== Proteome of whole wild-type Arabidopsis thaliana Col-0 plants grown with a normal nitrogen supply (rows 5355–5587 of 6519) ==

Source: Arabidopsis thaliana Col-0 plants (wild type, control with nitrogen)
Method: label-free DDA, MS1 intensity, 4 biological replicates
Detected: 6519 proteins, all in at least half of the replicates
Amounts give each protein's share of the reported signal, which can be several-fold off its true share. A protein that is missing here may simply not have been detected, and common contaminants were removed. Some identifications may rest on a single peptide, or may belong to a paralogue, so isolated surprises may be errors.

UBP1B – Oligouridylate-binding protein 1B  1.4 ppm
BSK3 – Serine/threonine-protein kinase BSK3  1.4 ppm
RPS17A – Small ribosomal subunit protein eS17z  1.4 ppm
GXM3 – Glucuronoxylan 4-O-methyltransferase 3  1.4 ppm, seen in 3 of 4
INDH – Iron-sulfur protein required for NADH dehydrogenase, mitochondrial  1.4 ppm
GH3.5 – Indole-3-acetic acid-amido synthetase GH3.5  1.4 ppm
At3g60910 – S-adenosyl-L-methionine-dependent methyltransferases superfamily protein  1.4 ppm
UGT76C4 – UDP-glycosyltransferase 76C4  1.4 ppm
LUH – Transcriptional corepressor LEUNIG_HOMOLOG  1.4 ppm, seen in 3 of 4
AT4G14000.1  1.4 ppm
At5g18640 – Alpha/beta-Hydrolases superfamily protein  1.4 ppm, seen in 3 of 4
At2g28600 – DEAD/DEAH-box helicase domain-containing protein  1.4 ppm
PER47 – Peroxidase 47  1.4 ppm
At5g15780 – Proline-rich protein  1.4 ppm
At3g02320 – tRNA (guanine(26)-N(2))-dimethyltransferase 2  1.4 ppm
At5g38160 – (thale cress) hypothetical protein  1.4 ppm
At3g04760 – Pentatricopeptide repeat-containing protein At3g04760, chloroplastic  1.4 ppm
AT3G54150.1 – EXINE FORMATION DEFECTIVE  1.4 ppm
EXO84C – Exocyst complex component EXO84C  1.4 ppm
HAG1 – Histone acetyltransferase GCN5  1.4 ppm
RD29A – Low-temperature-induced 78 kDa protein  1.4 ppm
FAX7 – Protein FATTY ACID EXPORT 7  1.4 ppm
LTPG5 – Non-specific lipid transfer protein GPI-anchored 5  1.4 ppm
At5g35970 – AT5G35970 protein  1.4 ppm
At3g14780 – Callose synthase  1.4 ppm
CHMP1A – ESCRT-related protein CHMP1A  1.4 ppm
PEX11E – Peroxisomal membrane protein 11E  1.4 ppm
ATG13A – Autophagy-related protein 13a  1.4 ppm
At4g00560 – NAD(P)-binding Rossmann-fold superfamily protein  1.4 ppm, seen in 3 of 4
AT1G55140.1  1.4 ppm
AT3G29400.1 – exocyst subunit exo70 family protein E1  1.4 ppm
At3g22142 – Bifunctional inhibitor/lipid-transfer protein/seed storage 2S albumin superfamily protein  1.4 ppm, seen in 3 of 4
At5g53540 – AAA+ ATPase domain-containing protein  1.4 ppm
AT1G78880.1  1.4 ppm
At1g09160 – Probable protein phosphatase 2C 5  1.4 ppm, seen in 3 of 4
RPA2B – Replication protein A 32 kDa subunit B  1.4 ppm
SSRP1 – FACT complex subunit SSRP1  1.4 ppm
FEN1 – Flap endonuclease 1  1.4 ppm
At5g59730 – exocyst subunit exo70 family protein H7  1.4 ppm
ORLIKE – Protein ORANGE-LIKE, chloroplastic  1.4 ppm
AAE15 – Long-chain-fatty-acid--[acyl-carrier-protein] ligase AEE15, chloroplastic  1.4 ppm
AT5G63060.1 – chloroplast-localized Sec14- like protein  1.4 ppm
JAL32 – Jacalin-related lectin 32  1.4 ppm
GRP3S – Glycine-rich protein 3 short isoform  1.4 ppm
NRPA1 – DNA-directed RNA polymerase I subunit 1  1.4 ppm
At5g35180 – ENHANCED DISEASE RESISTANCE protein (DUF1336)  1.4 ppm
GCS2 – Alpha-glucosidase 2  1.4 ppm
At5g17840 – (thale cress) hypothetical protein  1.4 ppm
PUX13 – Plant UBX domain-containing protein 13  1.4 ppm
DF1 – Trihelix transcription factor DF1  1.4 ppm
At3g12180 – Protein cornichon homolog 1  1.4 ppm
At1g09290 – Uncharacterized protein At1g09290  1.4 ppm
AT5G17910.3  1.4 ppm
At5g38020 – At5g38020  1.4 ppm
CYP79F2 – Hexahomomethionine N-hydroxylase  1.4 ppm, seen in 3 of 4
IDN2 – Protein INVOLVED IN DE NOVO 2  1.3 ppm
SERGT1 – Peptidyl serine alpha-galactosyltransferase  1.3 ppm
HPAT1 – Hydroxyproline O-arabinosyltransferase 1  1.3 ppm, seen in 3 of 4
At2g30730 – non-specific protein-tyrosine kinase  1.3 ppm
AT3G56630.1 – cytochrome P450, family 94, subfamily D, polypeptide 2  1.3 ppm
Z-ISO – 15-cis-zeta-carotene isomerase, chloroplastic  1.3 ppm
RLF – Cytochrome b5 domain-containing protein RLF  1.3 ppm, seen in 3 of 4
CXE13 – Probable carboxylesterase 13  1.3 ppm
FLD – Protein FLOWERING LOCUS D  1.3 ppm
ATTI7 – Defensin-like protein 192  1.3 ppm, seen in 3 of 4
At5g09890 – nuclear Dbf2-related 8  1.3 ppm
NADK3 – NADH kinase  1.3 ppm
RH52 – DEAD-box ATP-dependent RNA helicase 52  1.3 ppm
GPC1 – Glycerophosphocholine acyltransferase 1  1.3 ppm
GPAT8 – Probable glycerol-3-phosphate acyltransferase 8  1.3 ppm
At4g12230 – Maspardin  1.3 ppm
PRP38 – Pre-mRNA-splicing factor 38  1.3 ppm
PLP2 – Patatin-like protein 2  1.3 ppm
WDL5 – Protein WVD2-like 5  1.3 ppm
NSUN5 – 25S rRNA (cytosine-C(5))-methyltransferase NSUN5  1.3 ppm
RBR1 – Retinoblastoma-related protein 1  1.3 ppm, seen in 3 of 4
At1g30700 – Berberine bridge enzyme-like 8  1.3 ppm
LESV – Protein LIKE EARLY STARVATION, chloroplastic  1.3 ppm
GAMMACAL2 – Gamma carbonic anhydrase-like 2, mitochondrial  1.3 ppm
At2g44525 – NADH dehydrogenase [ubiquinone] 1 alpha subcomplex assembly factor 3  1.3 ppm
At1g15400 – Uncharacterized protein At1g15400  1.3 ppm
POX1 – Proline dehydrogenase 1, mitochondrial  1.3 ppm
At2g34300 – Probable methyltransferase PMT25  1.3 ppm
At5g63010 – Diphthine methyltransferase  1.3 ppm
At1g77520 – At1g77520  1.3 ppm
MORF3 – Multiple organellar RNA editing factor 3, mitochondrial  1.3 ppm
At2g36290 – Alpha/beta-Hydrolases superfamily protein  1.3 ppm
At4g32960 – BRISC and BRCA1-A complex member 1  1.3 ppm
RAF24 – RAF-like serine/threonine-protein kinase 24  1.3 ppm
GPA1 – Guanine nucleotide-binding protein alpha-1 subunit  1.3 ppm
ENDO3 – Endonuclease 3  1.3 ppm
KCS8 – 3-ketoacyl-CoA synthase 8  1.3 ppm
POB1 – BTB/POZ domain-containing protein POB1  1.3 ppm, seen in 3 of 4
At1g80630 – (thale cress) hypothetical protein  1.3 ppm
JMJ22 – Arginine-specific demethylase JMJ22  1.3 ppm
PDCB2 – PLASMODESMATA CALLOSE-BINDING PROTEIN 2  1.3 ppm
At3g50300 – HXXXD-type acyl-transferase family protein  1.3 ppm
TATB – Sec-independent protein translocase protein TATB, chloroplastic  1.3 ppm
At1g63780 – Putative U3 small nucleolar ribonucleoprotein  1.3 ppm, seen in 3 of 4
REN1 – Rho GTPase-activating protein REN1  1.3 ppm
At3g07170 – INVOLVED IN rRNA PROCESSING 1  1.3 ppm
LTO1 – Thiol-disulfide oxidoreductase LTO1  1.3 ppm, seen in 3 of 4
At3g54970 – D-aminoacid aminotransferase-like PLP-dependent enzymes superfamily protein  1.3 ppm, seen in 3 of 4
NUDT11 – Nudix hydrolase 11  1.3 ppm
AT1G07170.4  1.3 ppm
NRT3.1 – High-affinity nitrate transporter 3.1  1.3 ppm, seen in 2 of 4
ATP23 – Mitochondrial inner membrane protease ATP23  1.3 ppm
HDA15 – Histone deacetylase 15  1.3 ppm
SWEETIE – Protein SWEETIE  1.3 ppm
MNS3 – Mannosyl-oligosaccharide 1,2-alpha-mannosidase MNS3  1.3 ppm, seen in 3 of 4
At5g53310 – (thale cress) hypothetical protein  1.3 ppm
PDLP3 – Plasmodesmata-located protein 3  1.3 ppm
PME41 – Probable pectinesterase/pectinesterase inhibitor 41  1.2 ppm
At3g12370 – Large ribosomal subunit protein uL10c  1.2 ppm
SRK2I – Serine/threonine-protein kinase SRK2I  1.2 ppm
HISN5A – Imidazoleglycerol-phosphate dehydratase 1, chloroplastic  1.2 ppm
CYP94C1 – Cytochrome P450 94C1  1.2 ppm
At5g13970 – U5 small nuclear ribonucleoprotein TSSC4  1.2 ppm
ASK4 – SKP1-like protein 4  1.2 ppm
At5g40790 – DIG-like 2  1.2 ppm
At1g60690 – Probable aldo-keto reductase 3  1.2 ppm, seen in 3 of 4
TK1B – Thymidine kinase b  1.2 ppm
RPN5B – 26S proteasome non-ATPase regulatory subunit 12 homolog B  1.2 ppm
At1g53760 – (thale cress) hypothetical protein  1.2 ppm
At1g15470 – XPO1-Interacting WD40 protein 1  1.2 ppm
At2g43465 – RNA-binding ASCH domain protein  1.2 ppm
ACC2 – Acetyl-CoA carboxylase 2  1.2 ppm
At5g63180 – Probable pectate lyase 22  1.2 ppm
At4g24780 – Probable pectate lyase 18  1.2 ppm
At2g27290 – At2g27290  1.2 ppm
At5g38960 – Putative germin-like protein subfamily 1 member 12  1.2 ppm
LON2 – Lon protease homolog 2, peroxisomal  1.2 ppm
GULLO3 – L-gulonolactone oxidase 3  1.2 ppm
TFIIB2 – Transcription initiation factor IIB-2  1.2 ppm
AT5G40660.1  1.2 ppm
SGR6 – Protein SHOOT GRAVITROPISM 6  1.2 ppm
At5g45020 – AT5g45020/K21C13_21  1.2 ppm
At4g29870 – At4g29870  1.2 ppm, seen in 3 of 4
At3g09925 – Pollen Ole e 1 allergen and extensin family protein  1.2 ppm
CDKE-1 – Cyclin-dependent kinase E-1  1.2 ppm, seen in 2 of 4
SAC4 – Phosphoinositide phosphatase SAC4  1.2 ppm
At3g62370 – AT3G62370 protein  1.2 ppm
BIR2 – Inactive LRR receptor-like serine/threonine-protein kinase BIR2  1.2 ppm
At5g27395 – Large ribosomal subunit protein mL45  1.2 ppm
At3g27610 – Nucleotidylyl transferase superfamily protein  1.2 ppm
At5g17570 – TatD related DNase  1.2 ppm, seen in 3 of 4
At1g35340 – ATP-dependent protease La (LON) domain protein  1.2 ppm
IQD29 – Protein IQ-DOMAIN 29  1.2 ppm
MAP65-2 – 65-kDa microtubule-associated protein 2  1.2 ppm
At5g44590 – S-adenosyl-L-methionine-dependent methyltransferases superfamily protein  1.2 ppm
4CL4 – 4-coumarate--CoA ligase 4  1.2 ppm
TOPP5 – Serine/threonine-protein phosphatase PP1 isozyme 5  1.2 ppm
CBSCBSPB3 – CBS domain-containing protein CBSCBSPB3  1.2 ppm
RABH1E – Ras-related protein RABH1e  1.2 ppm
PLMT – Phosphatidyl-N-methylethanolamine N-methyltransferase  1.2 ppm
At2g20010 – Gls protein (DUF810)  1.2 ppm
At4g02220 – MYND-type domain-containing protein  1.2 ppm
CESA6 – Cellulose synthase A catalytic subunit 6 [UDP-forming]  1.2 ppm
PUMP5 – Mitochondrial uncoupling protein 5  1.2 ppm, seen in 3 of 4
At2g02240 – F-box protein At2g02240  1.2 ppm
At2g21590 – Probable glucose-1-phosphate adenylyltransferase large subunit, chloroplastic  1.2 ppm, seen in 3 of 4
At3g51350 – Eukaryotic aspartyl protease family protein  1.2 ppm, seen in 3 of 4
AT5G64150.1  1.2 ppm
AMSH1 – AMSH-like ubiquitin thioesterase 1  1.2 ppm, seen in 3 of 4
At2g44710 – RNA-binding (RRM/RBD/RNP motifs) family protein  1.2 ppm
SAC6 – Phosphoinositide phosphatase SAC6  1.2 ppm
AT3G24160.1 – putative type 1 membrane protein  1.2 ppm
AHA11 – ATPase 11, plasma membrane-type  1.2 ppm
OHP1 – Light-harvesting complex-like protein OHP1, chloroplastic  1.2 ppm
MPK2 – Mitogen-activated protein kinase 2  1.1 ppm
At5g44450 – Alpha N-terminal protein methyltransferase 1  1.1 ppm
GGH1 – Gamma-glutamyl hydrolase 1  1.1 ppm
PPA5 – Soluble inorganic pyrophosphatase 5  1.1 ppm
PMP22 – Peroxisomal membrane protein PMP22  1.1 ppm, seen in 3 of 4
TON1A – Protein TONNEAU 1a  1.1 ppm
AT3G22950.2 – modified transport to the vacuole 8, ADP-ribosylation factor like 5, ADP-ribosylation factor C1  1.1 ppm
At1g49245 – At1g49245  1.1 ppm
At3g04010 – glucan endo-1,3-beta-D-glucosidase  1.1 ppm
RBOHD – Respiratory burst oxidase homolog protein D  1.1 ppm
ARPC2A – Actin-related protein 2/3 complex subunit 2A  1.1 ppm
VIP2 – Protein PAF1 homolog  1.1 ppm
PME51 – Probable pectinesterase/pectinesterase inhibitor 51  1.1 ppm
PUB41 – U-box domain-containing protein 41  1.1 ppm
GSTU4 – Glutathione S-transferase U4  1.1 ppm
At1g28510 – (thale cress) hypothetical protein  1.1 ppm
At2g20940 – DUF1279 domain-containing protein  1.1 ppm
GSTL1 – Glutathione S-transferase L1  1.1 ppm, seen in 3 of 4
VIP5 – Protein RTF1 homolog  1.1 ppm
PER15 – Peroxidase 15  1.1 ppm
UGT71C2 – UDP-glycosyltransferase 71C2  1.1 ppm
At3g05070 – At3g05070  1.1 ppm, seen in 3 of 4
At5g64480 – At5g64480  1.1 ppm, seen in 3 of 4
DMR6 – Protein DOWNY MILDEW RESISTANCE 6  1.1 ppm
At5g61820 – Stress up-regulated Nod 19 protein  1.1 ppm
LACS8 – Long chain acyl-CoA synthetase 8  1.1 ppm, seen in 3 of 4
RAP – RAP domain-containing protein, chloroplastic  1.1 ppm, seen in 3 of 4
CRK29 – Cysteine-rich receptor-like protein kinase 29  1.1 ppm
ARL2 – ADP-ribosylation factor-like protein 2  1.1 ppm
SEC5B – Exocyst complex component SEC5B  1.1 ppm, seen in 3 of 4
GCP2 – Gamma-tubulin complex component 2  1.1 ppm
AT1G09180.1 – SECRETION-ASSOCIATED RAS 1, secretion-associated RAS super family 1  1.1 ppm
At3g08780 – AT3g08780/F17O14_25  1.1 ppm, seen in 3 of 4
NRPB10 – DNA-directed RNA polymerases II, IV and V subunit 10  1.1 ppm, seen in 3 of 4
PMD1 – Peroxisomal and mitochondrial division factor 1  1.1 ppm
THY-2 – Bifunctional dihydrofolate reductase-thymidylate synthase 2  1.1 ppm, seen in 3 of 4
At3g55020 – Ypt/Rab-GAP domain of gyp1p superfamily protein  1.1 ppm
MSRB9 – Peptide methionine sulfoxide reductase B9  1.1 ppm
WAP – WPP domain-associated protein  1.1 ppm
At3g07460 – Transmembrane protein  1.1 ppm
MAG2 – RINT1-like protein MAG2  1.1 ppm
SYP122 – Syntaxin-122  1.1 ppm
At2g40430 – Ribosome biogenesis protein NOP53  1.1 ppm
At2g20330 – overly zinc sensitive3  1.1 ppm
SWI3C – SWI/SNF complex subunit SWI3C  1.1 ppm
At3g62450 – (thale cress) hypothetical protein  1.1 ppm, seen in 3 of 4
S40-7 – Protein S40-7  1.1 ppm
IWS1 – Protein IWS1 homolog 1  1.1 ppm
At5g42170/At5g42160 – GDSL esterase/lipase At5g42170  1.1 ppm
ABC1 – Protein ABC transporter 1, mitochondrial  1.1 ppm
At1g15230 – Uncharacterized protein  1.1 ppm, seen in 3 of 4
At1g79720 – (thale cress) hypothetical protein  1.1 ppm, seen in 3 of 4
At5g09880 – Splicing factor-like protein  1.1 ppm
At2g18330 – ATPase family AAA Domain-containing protein 3B1, SHOT1 Binding ATPase 3  1.1 ppm
NUP93A – Nuclear pore complex protein NUP93A  1.1 ppm
At1g15370 – Longin-like protein interacting with TPLATE adaptor  1.1 ppm
At1g18660 – IAN9-ASSOCIATED PROTEIN1  1.1 ppm
ICR2 – Interactor of constitutive active ROPs 2, chloroplastic  1.1 ppm, seen in 3 of 4
AT5G53920.1 – protein methyltransferase A  1.1 ppm
At5g64160 – (thale cress) hypothetical protein  1.1 ppm
PME35 – Probable pectinesterase/pectinesterase inhibitor 35  1.1 ppm
COBL7 – COBRA-like protein 7  1.1 ppm
At3g55160 – Thyroid Adenoma Associated  1.1 ppm
At3g51130 – PHAF1 protein At3g51130  1.1 ppm